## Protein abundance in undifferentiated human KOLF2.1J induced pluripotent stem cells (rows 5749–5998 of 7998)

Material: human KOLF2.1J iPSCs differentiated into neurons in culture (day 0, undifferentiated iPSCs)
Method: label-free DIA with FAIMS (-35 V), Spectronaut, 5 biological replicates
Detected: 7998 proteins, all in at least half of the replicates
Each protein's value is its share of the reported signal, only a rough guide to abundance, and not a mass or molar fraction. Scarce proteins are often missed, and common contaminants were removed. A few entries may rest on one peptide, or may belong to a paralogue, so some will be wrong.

Protocadherin gamma-B7 (PCDHGB7): 10 ppm; S phase cyclin A-associated protein in the endoplasmic reticulum (SCAPER): 10 ppm; Epidermal growth factor receptor kinase substrate 8-like protein 1 (EPS8L1): 10 ppm; Poly(rC)-binding protein 4 (PCBP4): 10 ppm; COMM domain-containing protein 4 (COMMD4): 10 ppm; 5-aminolevulinate synthase, non-specific, mitochondrial (ALAS1): 10 ppm; Zinc finger protein 697 (ZNF697): 10 ppm; Leucine-rich repeat-containing protein 1 (LRRC1): 10 ppm; Antiviral innate immune response receptor RIG-I (RIGI): 10 ppm; Diphthine methyl ester synthase (DPH5): 10 ppm; Lysophospholipase-like protein 1 (LYPLAL1): 10 ppm; PHD finger protein 10 (PHF10): 10 ppm; Deoxynucleotidyltransferase terminal-interacting protein 1 (DNTTIP1): 10 ppm; MRN complex-interacting protein (MRNIP): 10 ppm; Mitochondrial import inner membrane translocase subunit Tim21 (TIMM21): 10 ppm; 3'-5' exoribonuclease 1 (ERI1): 10 ppm; E3 ubiquitin-protein ligase RNF4 (RNF4): 10 ppm; Zinc finger protein 316 (ZNF316): 10 ppm; Sideroflexin-3 (SFXN3): 10 ppm, detected in 4 of 5; Zinc finger protein 277 (ZNF277): 10 ppm; Glypican-6 (GPC6): 10 ppm; Rho guanine nucleotide exchange factor 12 (ARHGEF12): 10 ppm; RNA/RNP complex-1-interacting phosphatase (DUSP11): 10 ppm; Adhesion G protein-coupled receptor L1 (ADGRL1): 10 ppm.
Zinc finger-containing ubiquitin peptidase 1 (ZUP1): 10 ppm; PR domain zinc finger protein 10 (PRDM10): 10 ppm; Cytoplasmic dynein 2 heavy chain 1 (DYNC2H1): 10 ppm; E3 ubiquitin-protein ligase RLIM (RLIM): 10 ppm; E3 ubiquitin-protein ligase TRIM62 (TRIM62): 10 ppm; Rap guanine nucleotide exchange factor 1 (RAPGEF1): 10 ppm; Ena/VASP-like protein (EVL): 10 ppm; Protein O-glucosyltransferase 2 (POGLUT2): 10 ppm; U6 snRNA-associated Sm-like protein LSm8 (LSM8): 10 ppm; T-complex protein 11-like protein 1 (TCP11L1): 10 ppm; Autophagy-related protein 2 homolog B (ATG2B): 10 ppm; Splicing factor 3B subunit 5 (SF3B5): 10 ppm; Mediator of RNA polymerase II transcription subunit 13-like (MED13L): 10 ppm; Roundabout homolog 2 (ROBO2): 10 ppm; Zinc finger and BTB domain-containing protein 21 (ZBTB21): 10 ppm; Plexin-A1 (PLXNA1): 10 ppm; 5'-nucleotidase domain-containing protein 3 (NT5DC3): 10 ppm; Alternative protein MKKS (MKKS): 10 ppm; Elongin-C (ELOC): 10 ppm; Large ribosomal subunit protein uL1m (MRPL1): 10 ppm; Mitochondrial dynamics protein MIEF1 (MIEF1): 10 ppm; Rho GTPase-activating protein 23 (ARHGAP23): 10 ppm; Torsin-1A (TOR1A): 10 ppm; Torsin-1B (TOR1B): 10 ppm.
MAP kinase-activated protein kinase 2 (MAPKAPK2): 10 ppm; Guanine nucleotide-binding protein G(I)/G(S)/G(O) subunit gamma-12 (GNG12): 10 ppm; BTB/POZ domain-containing protein KCTD2 (KCTD2): 10 ppm; Pyruvate dehydrogenase protein X component, mitochondrial (PDHX): 10 ppm; Shugoshin 1 (SGO1): 10 ppm; Syntaxin-1B (STX1B): 10 ppm; Vang-like protein 1 (VANGL1): 10 ppm; Tumor protein D52 (TPD52): 10 ppm; Metalloproteinase inhibitor 3 (TIMP3): 10 ppm, detected in 4 of 5; CD166 antigen (ALCAM): 10 ppm; G protein-coupled receptor associated sorting protein 3 (GPRASP3): 10 ppm; Podocalyxin (PODXL): 10 ppm; Isoamyl acetate-hydrolyzing esterase 1 homolog (IAH1): 10 ppm; Pseudouridylate synthase RPUSD4, mitochondrial (RPUSD4): 10 ppm; Transmembrane emp24 domain-containing protein 5 (TMED5): 10 ppm; Akirin-2 (AKIRIN2): 10 ppm; Endonuclease/exonuclease/phosphatase family domain-containing protein 1 (EEPD1): 10 ppm; ER membrane protein complex subunit 6 (EMC6): 10 ppm; Attractin (ATRN): 10 ppm; Vacuolar-sorting protein SNF8 (SNF8): 10 ppm; Polyisoprenoid diphosphate/phosphate phosphohydrolase PLPP6 (PLPP6): 10 ppm; Serine protease HTRA2, mitochondrial (HTRA2): 10 ppm; Protein CASP (CUX1): 9.9 ppm; Cytochrome c oxidase assembly protein COX11, mitochondrial (COX11): 9.9 ppm.
Rho GTPase-activating protein 21 (ARHGAP21): 9.9 ppm; Mitochondrial outer membrane protein SLC25A46 (SLC25A46): 9.9 ppm; RNA-binding protein with multiple splicing 2 (RBPMS2): 9.9 ppm; E3 ubiquitin-protein ligase MSL2 (MSL2): 9.9 ppm; E3 SUMO-protein ligase ZBED1 (ZBED1): 9.9 ppm; Neurabin-1 (PPP1R9A): 9.9 ppm; Rab5 GDP/GTP exchange factor (RABGEF1): 9.9 ppm; Ectopic P granules protein 5 homolog (EPG5): 9.9 ppm; Kelch-like protein 42 (KLHL42): 9.9 ppm; Arginyl-tRNA--protein transferase 1 (ATE1): 9.9 ppm; Estradiol 17-beta-dehydrogenase 11 (HSD17B11): 9.9 ppm; snRNA-activating protein complex subunit 4 (SNAPC4): 9.9 ppm; Protein BANP (BANP): 9.9 ppm; Syntaxin-17 (STX17): 9.8 ppm; GRIP and coiled-coil domain-containing protein 1 (GCC1): 9.8 ppm; G patch domain-containing protein 2 (GPATCH2): 9.8 ppm; Centromere protein O (CENPO): 9.8 ppm; Solute carrier family 25 member 36 (SLC25A36): 9.8 ppm; Protein Cripto (CRIPTO/CRIPTO3): 9.8 ppm; Zinc finger FYVE domain-containing protein 26 (ZFYVE26): 9.8 ppm; Transmembrane protein 115 (TMEM115): 9.8 ppm; Acyl-CoA-binding domain-containing protein 5 (ACBD5): 9.8 ppm; DNA replication factor Cdt1 (CDT1): 9.8 ppm; AT-rich interactive domain-containing protein 4B (ARID4B): 9.8 ppm.
EKC/KEOPS complex subunit TPRKB (TPRKB): 9.8 ppm; Ras-related protein Rap-2c (RAP2C): 9.8 ppm; Sodium channel modifier 1 (SCNM1): 9.8 ppm; Nck-associated protein 5-like (NCKAP5L): 9.8 ppm; Beta-1,4-glucuronyltransferase 1 (B4GAT1): 9.8 ppm; Forkhead box protein H1 (FOXH1): 9.8 ppm; FAD-linked sulfhydryl oxidase ALR (GFER): 9.7 ppm; Protein O-linked-mannose beta-1,2-N-acetylglucosaminyltransferase 1 (POMGNT1): 9.7 ppm; Voltage-gated monoatomic cation channel TMEM109 (TMEM109): 9.7 ppm; Polyamine-transporting ATPase 13A3 (ATP13A3): 9.7 ppm; Cdc42 effector protein 2 (CDC42EP2): 9.7 ppm; Transforming growth factor-beta-induced protein ig-h3 (TGFBI): 9.7 ppm; Solute carrier family 35 member F6 (SLC35F6): 9.7 ppm; Transforming growth factor-beta receptor-associated protein 1 (TGFBRAP1): 9.7 ppm; Stromal interaction molecule 2 (STIM2): 9.7 ppm; Breast cancer metastasis-suppressor 1-like protein (BRMS1L): 9.7 ppm; Succinate--CoA ligase [GDP-forming] subunit beta, mitochondrial (SUCLG2): 9.7 ppm; Magnesium transporter MRS2 homolog, mitochondrial (MRS2): 9.7 ppm; Autophagy-related protein 101 (ATG101): 9.7 ppm; Collagen alpha-2(V) chain (COL5A2): 9.7 ppm; EPM2A-interacting protein 1 (EPM2AIP1): 9.7 ppm; Tumor necrosis factor receptor superfamily member 16 (NGFR): 9.7 ppm; Protein TANC1 (TANC1): 9.7 ppm; RING finger and SPRY domain-containing protein 1 (RSPRY1): 9.7 ppm.
Histone demethylase UTY (UTY): 9.6 ppm; Diphosphoinositol polyphosphate phosphohydrolase 3-alpha (NUDT10): 9.6 ppm; Pre-mRNA-splicing factor SPF27 (BCAS2): 9.6 ppm; Tubulin--tyrosine ligase (TTL): 9.6 ppm; BTB/POZ domain-containing protein 10 (BTBD10): 9.6 ppm; Cyclin-dependent kinase 14 (CDK14): 9.6 ppm; NAD-dependent protein deacetylase sirtuin-3, mitochondrial (SIRT3): 9.6 ppm; DNA-binding protein RFX5 (RFX5): 9.6 ppm; Phosphatidylinositol 4,5-bisphosphate 3-kinase catalytic subunit delta isoform (PIK3CD): 9.6 ppm; Acyl-CoA synthetase short-chain family member 3, mitochondrial (ACSS3): 9.6 ppm; Bis(5'-adenosyl)-triphosphatase ENPP4 (ENPP4): 9.6 ppm; Liprin-alpha-3 (PPFIA3): 9.6 ppm; Bridge-like lipid transfer protein family member 3B (BLTP3B): 9.6 ppm; Solute carrier family 12 member 4 (SLC12A4): 9.6 ppm; Synergin gamma (SYNRG): 9.6 ppm; Neurogenic differentiation factor 6 (NEUROD6): 9.6 ppm; Adrenocortical dysplasia protein homolog (ACD): 9.6 ppm; COMM domain-containing protein 6 (COMMD6): 9.5 ppm; TBC1 domain family member 10A (TBC1D10A): 9.5 ppm; Rho-related GTP-binding protein RhoE (RND3): 9.5 ppm, detected in 4 of 5; Proline and serine-rich protein 1 (PROSER1): 9.5 ppm; Calcium/calmodulin-dependent protein kinase type II subunit delta (CAMK2D): 9.5 ppm; Probable ATP-dependent RNA helicase DDX59 (DDX59): 9.5 ppm; Ubiquitin carboxyl-terminal hydrolase BAP1 (BAP1): 9.5 ppm.
Catechol O-methyltransferase domain-containing protein 1 (COMTD1): 9.5 ppm; Ceramide glucosyltransferase (UGCG): 9.5 ppm; Dedicator of cytokinesis protein 2 (DOCK2): 9.5 ppm; Gem-associated protein 8 (GEMIN8): 9.5 ppm; Phosphatidate phosphatase LPIN2 (LPIN2): 9.5 ppm; Phosphatidylinositol-3,5-bisphosphate 3-phosphatase MTMR8 (MTMR8): 9.5 ppm; F-box protein 16 (FBXO16): 9.5 ppm; SH3 domain-binding glutamic acid-rich-like protein 2 (SH3BGRL2): 9.5 ppm; DNA repair and recombination protein RAD54-like (RAD54L): 9.5 ppm; Protein Njmu-R1 (C17orf75): 9.5 ppm; Endonuclease III-like protein 1 (NTHL1): 9.5 ppm; Coiled-coil domain-containing protein 28B (CCDC28B): 9.5 ppm; Serine/threonine-protein phosphatase 6 regulatory ankyrin repeat subunit A (ANKRD28): 9.4 ppm; Pleckstrin homology domain-containing family A member 7 (PLEKHA7): 9.4 ppm; Pleckstrin homology domain containing A6 (PLEKHA6): 9.4 ppm; A-kinase anchor protein 11 (AKAP11): 9.4 ppm; Ankyrin repeat domain-containing protein 11 (ANKRD11): 9.4 ppm; Ferroptosis suppressor protein 1 (AIFM2): 9.4 ppm; Trimethyllysine dioxygenase, mitochondrial (TMLHE): 9.4 ppm; Coiled-coil domain-containing protein 43 (CCDC43): 9.4 ppm; RNA-binding protein 20 (RBM20): 9.4 ppm, detected in 4 of 5; Nuclear prelamin A recognition factor (NARF): 9.4 ppm; Nuclear speckle splicing regulatory protein 1 (NSRP1): 9.4 ppm; BTB/POZ domain-containing protein KCTD6 (KCTD6): 9.4 ppm.
Synaptotagmin-11 (SYT11): 9.4 ppm, detected in 4 of 5; Coronin-2B (CORO2B): 9.3 ppm; Cell death regulator Aven (AVEN): 9.3 ppm; AT-rich interactive domain-containing protein 2 (ARID2): 9.3 ppm; ADP-ribosylation factor-like protein 8A (ARL8A): 9.3 ppm; WD repeat-containing protein 41 (WDR41): 9.3 ppm; Ribosomal protein S6 kinase alpha-4 (RPS6KA4): 9.3 ppm; Ephrin-B3 (EFNB3): 9.3 ppm; Leukocyte cell-derived chemotaxin 1 (CNMD): 9.3 ppm; BRCA1-A complex subunit Abraxas 1 (ABRAXAS1): 9.3 ppm; Zinc transporter ZIP1 (SLC39A1): 9.3 ppm; F-BAR and double SH3 domains protein 1 (FCHSD1): 9.3 ppm; Regulator of telomere elongation helicase 1 (RTEL1): 9.3 ppm; Protein FAM171A2 (FAM171A2): 9.3 ppm; Zinc finger CCCH domain-containing protein 3 (ZC3H3): 9.3 ppm; B-cell lymphoma/leukemia 10 (BCL10): 9.3 ppm; E3 ubiquitin-protein ligase TRIM65 (TRIM65): 9.3 ppm; Limbic system-associated membrane protein (LSAMP): 9.3 ppm; Interferon-induced transmembrane protein 3 (IFITM3): 9.3 ppm; Leucine-zipper-like transcriptional regulator 1 (LZTR1): 9.3 ppm; Islet cell autoantigen 1 (ICA1): 9.3 ppm; Calcium uptake protein 1, mitochondrial (MICU1): 9.3 ppm; Adipocyte enhancer-binding protein 1 (AEBP1): 9.3 ppm; Tyrosine-protein phosphatase non-receptor type 2 (PTPN2): 9.3 ppm.
CCR4-NOT transcription complex subunit 6 (CNOT6): 9.2 ppm; Nuclear factor of activated T-cells 5 (NFAT5): 9.2 ppm; Mitochondrial basic amino acids transporter (SLC25A29): 9.2 ppm; Methyl-CpG-binding domain protein 1 (MBD1): 9.2 ppm; U2 small nuclear ribonucleoprotein auxiliary factor 35 kDa subunit-related protein 1 (ZRSR2P1/ZRSR2): 9.2 ppm; Leucine-rich repeats and immunoglobulin-like domains protein 2 (LRIG2): 9.2 ppm; Perilipin-2 (PLIN2): 9.2 ppm; Non-histone chromosomal protein HMG-14 (HMGN1): 9.2 ppm; Very long chain fatty acid elongase 4 (ELOVL4): 9.2 ppm, detected in 4 of 5; Cytohesin-1 (CYTH1): 9.2 ppm; DENN domain-containing protein 5A (DENND5A): 9.2 ppm; Fructosamine-3-kinase (FN3K): 9.2 ppm; RAB6A-GEF complex partner protein 2 (RGP1): 9.2 ppm; Scm-like with four MBT domains protein 1 (SFMBT1): 9.2 ppm; HEAT repeat-containing protein 5A (HEATR5A): 9.2 ppm; Aprataxin (APTX): 9.2 ppm; Anion exchange protein 2 (SLC4A2): 9.2 ppm; RNA-binding protein 41 (RBM41): 9.2 ppm; E3 ubiquitin-protein ligase TRIM41 (TRIM41): 9.2 ppm; Dystrophin (DMD): 9.2 ppm; FAD-dependent oxidoreductase domain-containing protein 2 (FOXRED2): 9.2 ppm; Serine beta-lactamase-like protein LACTB, mitochondrial (LACTB): 9.2 ppm; Progranulin (GRN): 9.2 ppm; Rho guanine nucleotide exchange factor 26 (ARHGEF26): 9.1 ppm.
Dystrophia myotonica WD repeat-containing protein (DMWD): 9.1 ppm; Vacuolar protein sorting-associated protein 8 homolog (VPS8): 9.1 ppm; WD repeat-containing protein 54 (WDR54): 9.1 ppm; Receptor expression-enhancing protein 3 (REEP3): 9.1 ppm; tRNA (carboxymethyluridine(34)-5-O)-methyltransferase ALKBH8 (ALKBH8): 9.1 ppm; BolA-like protein 3 (BOLA3): 9.1 ppm; WD repeat and FYVE domain-containing protein 3 (WDFY3): 9.1 ppm; Ran-binding protein 6 (RANBP6): 9.1 ppm; MAP kinase-activated protein kinase 5 (MAPKAPK5): 9.1 ppm; Transcription initiation factor TFIID subunit 5 (TAF5): 9.1 ppm; Ras-related protein Rab-28 (RAB28): 9.1 ppm; MICOS complex subunit MIC27 (APOOL): 9.1 ppm; Transcription initiation factor TFIID subunit 2 (TAF2): 9.1 ppm; Zinc finger CCCH-type antiviral protein 1-like (ZC3HAV1L): 9.1 ppm; Actin-binding LIM protein 1 (ABLIM1): 9.1 ppm; Ubiquitin-conjugating enzyme E2 J1 (UBE2J1): 9.1 ppm; Methylcytosine dioxygenase TET1 (TET1): 9.1 ppm; CBP80/20-dependent translation initiation factor (CTIF): 9.1 ppm; WD repeat domain phosphoinositide-interacting protein 4 (WDR45): 9.1 ppm; Matrix metalloproteinase-15 (MMP15): 9.1 ppm; Next to BRCA1 gene 1 protein (NBR1): 9 ppm; Kelch-like protein 26 (KLHL26): 9 ppm; Synaptojanin-2 (SYNJ2): 9 ppm; Vasorin (VASN): 9 ppm.
Pleiotrophin (PTN): 9 ppm, detected in 4 of 5; Very-long-chain (3R)-3-hydroxyacyl-CoA dehydratase 2 (HACD2): 9 ppm; Nonsense-mediated mRNA decay factor SMG7 (SMG7): 9 ppm; STAGA complex 65 subunit gamma (SUPT7L): 9 ppm; EGF-containing fibulin-like extracellular matrix protein 1 (EFEMP1): 9 ppm; Intraflagellar transport protein 122 homolog (IFT122): 9 ppm; Testin (TES): 9 ppm; Bifunctional peptidase and arginyl-hydroxylase JMJD5 (KDM8): 9 ppm; Cilia- and flagella-associated protein 410 (CFAP410): 9 ppm; F-box/WD repeat-containing protein 8 (FBXW8): 9 ppm.